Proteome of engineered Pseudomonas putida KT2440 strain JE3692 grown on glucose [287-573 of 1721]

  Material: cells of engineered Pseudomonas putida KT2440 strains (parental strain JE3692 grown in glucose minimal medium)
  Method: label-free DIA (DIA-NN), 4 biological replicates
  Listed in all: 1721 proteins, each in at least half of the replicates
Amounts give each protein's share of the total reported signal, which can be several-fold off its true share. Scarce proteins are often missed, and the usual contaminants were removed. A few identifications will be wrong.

Carbamoyl phosphate synthase small chain (carA) [Q88DU5]: 0.077%; Ribosome hibernation promoting factor (hpf) [P0A147]: 0.076%; Phosphoserine aminotransferase (serC) [Q88M07]: 0.076%; Aldose-ketose isomerase (PP_1014) [Q88P39]: 0.075%; Thioredoxin reductase (trxB) [Q88PR2]: 0.075%; 2,3-bisphosphoglycerate-independent phosphoglycerate mutase (gpmI) [Q88CX4]: 0.075%; Formate-dependent phosphoribosylglycinamide formyltransferase (purT) [Q88MW1]: 0.074%; DNA-binding protein HU-alpha (hupA) [Q88C70]: 0.074%; Lipoprotein, putative (PP_1238) [Q88NH1]: 0.074%; dTDP-4-dehydrorhamnose reductase (rmlD) [Q88LZ2]: 0.074%; Thiosulfate sulfurtransferase, putative (PP_5118) [Q88CR2]: 0.073%; Recombination-associated protein RdgC (rdgC) [Q88M72]: 0.073%; Protein RecA (recA) [Q88ME4]: 0.072%; Aminoglycoside phosphotransferase domain-containing protein (PP_4684) [Q88DY4]: 0.072%; Cold shock protein CspA (cspA-1) [Q88MP8]: 0.072%; Electron transfer flavoprotein-ubiquinone oxidoreductase, putative (PP_4203) [Q88F95]: 0.072%; Quinoprotein alcohol dehydrogenase PedE (pedE) [Q88JH5]: 0.072%; Protein translocase subunit SecY (secY) [Q88QL5]: 0.072%; 3-isopropylmalate dehydratase small subunit (leuD) [Q88LE7]: 0.072%; 5-methyltetrahydrofolate--homocysteine methyltransferase (metH) [Q88KB5]: 0.071%; Cysteine ABC transporter, periplasmic cysteine-binding protein, putative (PP_0227) [Q88RA6]: 0.071%; Thioredoxin (trx-2) [Q88CG6]: 0.071%; 2,3,4,5-tetrahydropyridine-2,6-dicarboxylate N-succinyltransferase (dapD) [Q88MP1]: 0.071%; Glutamate--tRNA ligase (gltX) [Q88LF6]: 0.071%; Bifunctional protein GlmU (glmU) [Q88BX6]: 0.071%; Dipeptide ABC transporter, periplasmic peptide-binding protein (PP_0885) [Q88PG5]: 0.07%; Peptidylprolyl isomerase (PP_2304) [Q88KI6]: 0.07%; Mannose-6-phosphate isomerase/mannose-1-phosphate guanylyltransferase (PP_1776) [Q88M00]: 0.07%; ImcF-like family protein (PP_3091) [Q88IA8]: 0.07%; Protein GrpE (grpE) [Q88DU1]: 0.07%.
Aconitate hydratase, putative (PP_2336) [Q88KF4]: 0.069%; Phosphoribosylaminoimidazole-succinocarboxamide synthase (purC) [Q88NG9]: 0.069%; Peptidyl-prolyl cis-trans isomerase (fklB-2) [Q88M60]: 0.069%; Decarboxylase family protein (PP_3662) [Q88GQ6]: 0.069%; O-acetylhomoserine sulfhydrylase (metY) [Q88JW9]: 0.069%; Purine-binding chemotaxis protein CheW (cheW) [Q88EX0]: 0.069%; 3-isopropylmalate dehydrogenase (leuB) [Q88LE5]: 0.069%; Tryptophan--tRNA ligase (trpS) [Q88NA1]: 0.068%; Glutamate 5-kinase (proB) [Q88Q07]: 0.068%; Carbamoyltransferase, NodU family (PP_4944) [Q88D83]: 0.067%; Acetyl-coenzyme A carboxylase carboxyl transferase subunit beta (accD) [Q88LD9]: 0.067%; Succinate dehydrogenase, cytochrome b556 subunit (sdhC) [Q88FA5]: 0.067%; Ornithine decarboxylase, putative (PP_0864) [Q88PI6]: 0.067%; Inorganic pyrophosphatase (ppa) [Q88QF6]: 0.066%; RNA polymerase-binding transcription factor DksA (dksA) [Q88DX5]: 0.066%; Peptidyl-prolyl cis-trans isomerase (ppiB) [Q88IU6]: 0.066%; Histidine--tRNA ligase (hisS) [Q88PJ6]: 0.066%; Aspartate-semialdehyde dehydrogenase (asd) [Q88LE4]: 0.066%; Protein HflC (hflC) [Q88DD6]: 0.066%; Protein-export protein SecB (secB) [Q88CX7]: 0.066%; Large ribosomal subunit protein bL32 (rpmF) [Q88LL9]: 0.065%; Porin E (oprE) [Q88R99]: 0.065%; tRNA uridine 5-carboxymethylaminomethyl modification enzyme MnmG (mnmG) [Q88RW8]: 0.065%; Uncharacterized protein (PP_2292) [Q88KJ8]: 0.065%; D-alanyl-D-alanine carboxypeptidase (dacA) [Q88DM2]: 0.065%; Aminomethyltransferase (gcvT-1) [Q88P67]: 0.064%; Phosphotransferase system, fructose-specific EI/HPr/EIIA components (fruB) [Q88PQ5]: 0.064%; Anthranilate synthase, component I (trpE) [Q88QS1]: 0.064%; Histidinol dehydrogenase (hisD) [P59400]: 0.063%; ATP phosphoribosyltransferase regulatory subunit (hisZ) [Q88DD7]: 0.063%.
Glutamate dehydrogenase (gdhA) [Q88Q23]: 0.063%; Carbon starvation protein CstA (cstA) [Q88E27]: 0.063%; Ribonuclease R (vacB) [Q88DE6]: 0.063%; UDP-3-O-acyl-N-acetylglucosamine deacetylase (lpxC) [Q88N71]: 0.063%; Nicotinate-nucleotide pyrophosphorylase (nadC) [Q88PR1]: 0.062%; Glycine dehydrogenase (decarboxylating) 1 (gcvP1) [Q88P65]: 0.062%; Phosphopantetheine adenylyltransferase (coaD) [Q88CQ7]: 0.061%; Acetylornithine aminotransferase (argD) [P59319]: 0.061%; Histidinol-phosphate aminotransferase (hisC) [Q88P86]: 0.061%; Acetylglutamate kinase (argB) [P59300]: 0.06%; Gamma-glutamyl phosphate reductase (proA) [Q88DL4]: 0.06%; Glucose-1-phosphate thymidylyltransferase (rmlA) [Q88LZ3]: 0.06%; Phosphoribosylamine--glycine ligase (purD) [Q88DK2]: 0.06%; Bifunctional glutamine synthetase adenylyltransferase/adenylyl-removing enzyme (glnE) [Q88QZ4]: 0.06%; Phosphoenolpyruvate-protein phosphotransferase PtsP (ptsP) [Q88CN5]: 0.06%; Dihydroorotase (pyrC) [Q88D29]: 0.06%; Diaminopimelate epimerase (dapF-1) [Q88GD4]: 0.06%; Outer membrane protein OmpH (ompH) [Q88MH1]: 0.059%; 4-hydroxy-tetrahydrodipicolinate synthase (dapA) [Q88NH2]: 0.059%; Adhesin (PP_0765) [Q88PT3]: 0.059%; Extragenic suppressor protein SuhB (suhB) [Q88PL2]: 0.059%; Transcription termination/antitermination protein NusG (nusG) [Q88QP6]: 0.059%; Transaldolase (tal) [Q88KX1]: 0.058%; Citrate synthase (PP_2335) [Q88KF5]: 0.058%; Tyrosine--tRNA ligase (tyrS) [Q88QQ2]: 0.058%; Large ribosomal subunit protein bL33 (rpmG) [Q88CA0]: 0.057%; Aminotransferase, class I (PP_0817) [Q88PN2]: 0.057%; GTPase Der (der) [Q88PJ3]: 0.057%; Aminotransferase, class I (PP_1588) [Q88MI3]: 0.057%; S1 RNA binding domain protein (PP_0245) [Q88R88]: 0.057%.
Malate synthase G (glcB) [Q88QX8]: 0.057%; DNA topoisomerase 1 (topA) [Q88KZ9]: 0.056%; ATP-binding protein (PP_3988) [Q88FU4]: 0.056%; LPS-assembly lipoprotein LptE (lptE) [Q88DN0]: 0.056%; Transcriptional regulator FleQ (fleQ) [Q88ET0]: 0.056%; 4-hydroxy-3-methylbut-2-en-1-yl diphosphate synthase (flavodoxin) (ispG) [Q88PJ7]: 0.055%; Acyl-CoA dehydrogenase, putative (PP_0368) [Q88QW6]: 0.055%; Acetyl-coenzyme A carboxylase carboxyl transferase subunit alpha (accA) [Q88MG4]: 0.055%; Dienelactone hydrolase family protein (PP_4178) [Q88FC0]: 0.055%; ATP synthase subunit delta (atpH) [Q88BX1]: 0.054%; Aspartyl/glutamyl-tRNA(Asn/Gln) amidotransferase subunit B (gatB) [Q88PC0]: 0.054%; Amino acid ABC transporter, periplasmic amino acid-binding protein (PP_0282) [Q88R52]: 0.054%; Phospho-2-dehydro-3-deoxyheptonate aldolase (aroF-1) [Q88KG6]: 0.054%; UDP-N-acetylmuramate:L-alanyl-gamma-D-glutamyl-meso-diaminopimelate ligase (mpl) [Q88QE7]: 0.054%; Ribosome-binding ATPase YchF (ychF) [Q88PX9]: 0.053%; ATP-dependent Clp protease proteolytic subunit (clpP) [Q88KJ0]: 0.053%; Arginine biosynthesis bifunctional protein ArgJ (argJ) [P59612]: 0.053%; Acetyl-CoA carboxylase, biotin carboxyl carrier protein (accB) [Q88QD5]: 0.053%; 1-(5-phosphoribosyl)-5-[(5-phosphoribosylamino)methylideneamino] imidazole-4-carboxamide isomerase (hisA) [Q88R42]: 0.053%; Surface adhesion protein, putative (PP_0806) [Q88PP2]: 0.053%; Peptidyl-prolyl cis-trans isomerase C (ppiC-2) [Q88IC0]: 0.053%; Polyphosphate kinase-2-related domain-containing protein (PP_1752) [Q88M23]: 0.052%; UPF0312 protein PP_4981 (PP_4981) [Q88D47]: 0.052%; RecF/RecN/SMC N-terminal domain-containing protein (PP_3692) [Q88GM9]: 0.052%; Medium-chain-fatty-acid CoA ligase (PP_0763) [Q88PT5]: 0.052%; Cytochrome o ubiquinol oxidase, subunit I (cyoB) [Q88PN6]: 0.051%; Glycine--tRNA ligase alpha subunit (glyQ) [Q88RR8]: 0.051%; AsmA domain-containing protein (PP_0287) [Q88R47]: 0.051%; ATP phosphoribosyltransferase (hisG) [Q88P87]: 0.051%; Polyhydroxyalkanoate granule-associated protein GA2 (PP_5007) [Q88D21]: 0.051%.
Poly(3-hydroxyalkanoate) polymerase 1 (phaA) [Q88D25]: 0.051%; ATP synthase epsilon chain (atpC) [Q88BX5]: 0.05%; Elongation factor 4 (lepA) [Q88MY7]: 0.05%; Lipoyl synthase (lipA) [Q88DM5]: 0.05%; Gamma-glutamyltransferase (ggt-2) [Q88E09]: 0.05%; Long-chain-fatty-acid-CoA ligase (fadD) [Q88EB7]: 0.05%; Phosphoglucomutase, alpha-D-glucose phosphate-specific (PP_3578) [Q88GY7]: 0.05%; Glutamyl-tRNA(Gln) amidotransferase subunit A (gatA) [Q88PB9]: 0.05%; Glycosyl transferase, group 2 family protein (PP_1792) [Q88LY4]: 0.05%; Xenobiotic reductase, putative (PP_1478) [Q88MU0]: 0.049%; Phosphate ABC transporter, periplasmic phosphate-binding protein, putative (PP_0824) [Q88PM6]: 0.049%; RNA polymerase-associated protein RapA (rapA) [Q88NR0]: 0.049%; Chaperone protein DnaJ (dnaJ) [Q88DU3]: 0.049%; Diaminopimelate decarboxylase (lysA-2) [Q88CF4]: 0.049%; Lon protease (lon-1) [Q88MX5]: 0.049%; Small ribosomal subunit protein uS15 (rpsO) [Q88DV9]: 0.049%; Transcriptional regulator Fur (fur) [Q88DT9]: 0.049%; Cysteine synthase (cysK) [Q88E95]: 0.048%; HflK protein (hflK) [Q88DD5]: 0.048%; Ribose ABC transporter, periplasmic ribose-binding protein (rbsB) [Q88K38]: 0.048%; Histidine kinase (cheA) [Q88EW4]: 0.048%; DNA topoisomerase 4 subunit A (parC) [Q88DB5]: 0.048%; HemY protein (hemY) [Q88RE2]: 0.048%; Indole-3-glycerol phosphate synthase (trpC) [Q88QR6]: 0.048%; Enoyl-CoA hydratase/isomerase FadB1x (fadB1x) [Q88KS2]: 0.048%; Acetolactate synthase, catabolic, putative (PP_1157) [Q877U6]: 0.047%; dTDP-4-dehydrorhamnose 3,5-epimerase (rmlC) [Q88LZ4]: 0.047%; Exopolyphosphatase (ppx) [Q88CG5]: 0.047%; Fumarate hydratase class II (fumC) [Q88M20]: 0.047%; Synthetase, putative (PP_1111) [Q88NU3]: 0.047%.
Cytochrome o ubiquinol oxidase, subunit II (cyoA) [Q88PN7]: 0.046%; Alginate biosynthesis negative regulator, serine protease AlgY (algY) [Q88MY8]: 0.046%; Phosphoglucosamine mutase (glmM) [Q88DV3]: 0.046%; ThiJ/PfpI family protein (PP_0893) [Q88PF7]: 0.046%; Basic amino acid ABC transporter, periplasmic basic amino acid-binding protein (PP_4486) [Q88EH7]: 0.046%; Glucokinase (glk) [Q88P42]: 0.046%; Aspartate carbamoyltransferase catalytic subunit (pyrB) [Q88D30]: 0.046%; Chaperone SurA (surA) [Q88QT4]: 0.046%; ABC transporter, periplasmic binding protein (PP_1726) [Q88M48]: 0.046%; N(4)-bis(aminopropyl)spermidine synthase C-terminal domain-containing protein (PP_5395) [Q88BY9]: 0.045%; Amino acid ABC transporter, periplasmic amino acid-binding protein (PP_5024) [Q88D05]: 0.045%; Phosphoserine phosphatase (serB) [Q88DB8]: 0.045%; Polyphosphate kinase (ppk) [Q88CG4]: 0.045%; PmbA protein (pmbA) [Q88PA8]: 0.045%; Enoyl-CoA hydratase/isomerase family protein (PP_1845) [Q88LT2]: 0.044%; Uridylate kinase (pyrH) [Q88MH8]: 0.044%; Motility protein fimV (PP_1993) [Q88LE1]: 0.044%; Glycogen operon protein GlgX homolog (glgX) [Q88FN4]: 0.044%; 3-dehydroquinate synthase (aroB) [Q88CV2]: 0.044%; Chorismate mutase/prephenate dehydratase (pheA) [Q88M06]: 0.044%; Uracil phosphoribosyltransferase (upp) [Q88PV2]: 0.044%; GTP pyrophosphokinase (relA) [Q88MB8]: 0.044%; Pyrimidine/purine nucleoside phosphorylase (ppnP) [Q88F51]: 0.043%; Glutamine--tRNA ligase (glnS) [Q88IU5]: 0.043%; Ribonucleoside-diphosphate reductase subunit beta (nrdB) [Q88NN0]: 0.043%; Glutaminase-asparaginase (ansB) [Q88K39]: 0.043%; Outer membrane protein assembly factor BamD (bamD) [Q88Q73]: 0.043%; DUF4399 domain-containing protein (PP_5156) [Q88CM4]: 0.043%; ATP synthase subunit c (atpE) [Q88BW9]: 0.042%; Cell division protein ZipA (zipA) [Q88F24]: 0.042%.
ABC transporter, ATP-binding protein, putative (PP_0953) [Q88P99]: 0.042%; DUF2333 family protein (PP_0564) [Q88QD0]: 0.042%; NH(3)-dependent NAD(+) synthetase (nadE) [Q88DF6]: 0.042%; 3-oxoacyl-(Acyl-carrier-protein) synthase III, putative (PP_4545) [Q88EC1]: 0.042%; SPOR domain-containing protein (PP_5077) [Q88CV3]: 0.042%; Periplasmic binding protein, putative (PP_3954) [Q88FX3]: 0.042%; Glutamate-1-semialdehyde 2,1-aminomutase (hemL) [Q88DP0]: 0.041%; Conserved domain protein (PP_1246) [Q88NG3]: 0.041%; Sugar ABC transporter, permease protein (PP_1017) [Q88P36]: 0.041%; Sulfate adenylyltransferase subunit 2 (cysD) [Q88NA9]: 0.041%; Alginate regulatory protein AlgP (algP) [Q88RD8]: 0.041%; Biosynthetic arginine decarboxylase (speA) [Q88QC7]: 0.041%; ATP-dependent helicase HrpA (hrpA) [Q88EC0]: 0.041%; Chromosome partitioning protein ParA (PP_0693) [Q88Q05]: 0.04%; ABC transporter, ATP-binding protein (PP_2131) [Q88L06]: 0.04%; Octylprenyl diphosphate synthase (ispB) [Q88Q11]: 0.04%; Signal recognition particle protein (ffh) [Q88MV7]: 0.04%; Antioxidant protein LsfA (lsfA) [Q88R98]: 0.039%; Bifunctional protein PutA (putA) [Q88D80]: 0.039%; Quinone oxidoreductase (qor-1) [Q88RQ7]: 0.039%; Cysteine--tRNA ligase (cysS) [Q88IU4]: 0.039%; ATPase, AAA family (PP_4573) [Q88E93]: 0.039%; Ornithine carbamoyltransferase (argF) [Q88NX4]: 0.038%; NADH-quinone oxidoreductase subunit H (nuoH) [Q88FH1]: 0.038%; Betaine aldehyde dehydrogenase, putative (PP_1481) [Q88MT7]: 0.038%; Glucans biosynthesis protein G (opgG) [Q88D03]: 0.038%; Methyl-accepting chemotaxis transducer (PP_1488) [Q88MT0]: 0.038%; DNA-binding response regulator GltR (gltR-2) [Q88P41]: 0.038%; Malonyl CoA-acyl carrier protein transacylase (fabD) [Q88LL7]: 0.038%; Lipoprotein, putative (PP_0753) [Q88PU5]: 0.038%.
GTPase Obg (obg) [Q88Q08]: 0.037%; Methyl-accepting chemotaxis protein McpQ (mcpQ) [Q88D09]: 0.037%; Quinone reductase (chrR) [Q88FF8]: 0.037%; Elongation factor G 2 (fusB) [Q88FI4]: 0.037%; Glutamine--fructose-6-phosphate aminotransferase [isomerizing] (glmS) [Q88BX8]: 0.037%; L,D-TPase catalytic domain-containing protein (PP_2320) [Q88KH0]: 0.037%; Sensor histidine kinase/response regulator (PP_3761) [Q88GG3]: 0.037%; Aldehyde dehydrogenase family protein (PP_5278) [Q88CA3]: 0.036%; SPFH domain/Band 7 family protein (PP_4834) [Q88DJ1]: 0.036%; Peptidase M14 domain-containing protein (PP_2364) [Q88KC6]: 0.036%; Outer-membrane lipoprotein carrier protein (lolA) [Q88FS9]: 0.036%; Universal stress protein family (PP_2648) [Q88JK1]: 0.036%; Queuine tRNA-ribosyltransferase (tgt) [Q88PL7]: 0.036%; Polyamine-transporting ATPase (potG) [Q88CK1]: 0.036%; Peptidyl-prolyl cis-trans isomerase (fklB-1) [Q88Q14]: 0.036%; Phenylalanine--tRNA ligase alpha subunit (pheS) [Q88K23]: 0.036%; Signal recognition particle receptor FtsY (ftsY) [Q88CR9]: 0.036%; Acyl-CoA dehydrogenase (acdA) [Q88H69]: 0.036%; Carboxynorspermidine/carboxyspermidine decarboxylase (nspC) [Q88IS0]: 0.036%; Nitroreductase family protein (PP_4506) [Q88EF9]: 0.036%; Cytoplasmic axial filament protein (cafA) [Q88PB3]: 0.035%; DNA-binding response regulator OmpR (ompR-1) [Q88R87]: 0.035%; Flagellar hook-associated protein 2 (fliD) [Q88ES7]: 0.035%; Curved DNA-binding protein (cbpA) [Q88DH7]: 0.035%; Biotin synthase (bioB) [Q88QX2]: 0.035%; TIGR04255 family protein (PP_0018) [Q88RW1]: 0.035%; CobW/P47K family protein (PP_4639) [Q88E29]: 0.034%; Ferroxidase (bfr) [Q88NX1]: 0.034%; Cytidylate kinase (cmk) [Q88M04]: 0.034%; AMP nucleosidase (amn) [Q88DP5]: 0.034%.
Delta-aminolevulinic acid dehydratase (hemB-1) [Q88IT6]: 0.034%; SH3b domain-containing protein (PP_1245) [Q88NG4]: 0.034%; Aminopeptidase (PP_0750) [Q88PU8]: 0.034%; Acyl-CoA dehydrogenase, putative (PP_3638) [Q88GT0]: 0.033%; Fatty acid oxidation complex subunit alpha (fadB) [Q88L02]: 0.033%; Transcriptional regulator MvaT, P16 subunit, putative (PP_3693) [Q88GM8]: 0.033%; HTH-type transcriptional regulator HexR (hexR) [Q88P32]: 0.033%; Tabtoxinine-beta-lactam limiting dipeptidase, putative (PP_0203) [Q88RC9]: 0.033%; Bifunctional protein HldE (hldE) [Q88D93]: 0.033%; Toluene-tolerance protein (ttg2D) [Q88P91]: 0.033%; Glutaredoxin (PP_1081) [Q88NX2]: 0.033%; NADH-quinone oxidoreductase subunit B (nuoB) [Q88FH6]: 0.032%; Membrane fusion protein (PP_5206) [Q88CH5]: 0.032%; Ubiquinol--cytochrome c reductase, cytochrome c1 (petC) [Q88N93]: 0.032%; Transcriptional regulator CysB (cysB) [Q88KG3]: 0.032%; Pyridoxal-phosphate dependent enzyme family protein (PP_1113) [Q88NU1]: 0.032%; Dehydrogenase subunit, putative (PP_1661) [Q88MB3]: 0.032%; D-isomer specific 2-hydroxyacid dehydrogenase family protein (PP_1616) [Q88MF5]: 0.032%; UvrABC system protein A (uvrA) [Q88QK7]: 0.032%; Aminotransferase, class III (PP_5182) [Q88CJ8]: 0.032%; Pyrroline-5-carboxylate reductase (proC-2) [Q88CT5]: 0.032%; Large ribosomal subunit protein uL30 (rpmD) [Q88QL7]: 0.031%; NADH-quinone oxidoreductase subunit I (nuoI) [Q88FH0]: 0.031%; DNA ligase (ligA) [Q88F25]: 0.031%; Ubiquinone biosynthesis O-methyltransferase (ubiG) [Q88M10]: 0.031%; N5-carboxyaminoimidazole ribonucleotide mutase (purE) [Q88C47]: 0.031%; Flagellar brake protein YcgR (ycgR) [Q88EQ6]: 0.031%; Uncharacterized protein (PP_3611) [Q88GV6]: 0.031%; tRNA threonylcarbamoyladenosine biosynthesis protein TsaE (PP_4898) [Q88DC9]: 0.031%; O-succinylhomoserine sulfhydrylase (metZ) [Q88LD4]: 0.031%.
Thiazole synthase (thiG) [Q88CS6]: 0.031%; Imelysin-like domain-containing protein (PP_0909) [Q88PE1]: 0.03%; Glycerophosphoryl diester phosphodiesterase, putative (PP_2152) [Q88KY7]: 0.03%; Chaperone protein HscA homolog (hscA) [Q88PK4]: 0.03%; Nitrogen regulation protein NR(I) (PP_4696) [Q88DX2]: 0.03%; DUF883 domain-containing protein (PP_2105) [Q88L30]: 0.03%; tRNA-modifying protein YgfZ (PP_1423) [Q88MZ5]: 0.03%; Enoly-coenzyme A hydratase/isomerase family protein (PP_3491) [Q88H70]: 0.03%; ATP/GTP-binding protein of the AAA+ family (PP_1876) [Q88LQ3]: 0.03%; Methylmalonate-semialdehyde dehydrogenase (mmsA-1) [Q88Q97]: 0.03%; Dihydroorotate dehydrogenase (quinone) (pyrD) [Q88L40]: 0.029%; ATP-dependent RNA helicase, DEAD box family (PP_4532) [Q88ED3]: 0.029%; Phosphomannomutase/phosphoglucomutase (algC) [Q88C93]: 0.029%; Putrescine ABC transporter, periplasmic putrescine-binding protein (potF-1) [Q88CK0]: 0.029%; Succinate dehydrogenase, hydrophobic membrane anchor protein (sdhD) [Q88FA6]: 0.029%; DNA polymerase I (polA) [Q88RK6]: 0.029%; Anthranilate phosphoribosyltransferase (trpD) [Q88QR7]: 0.029%.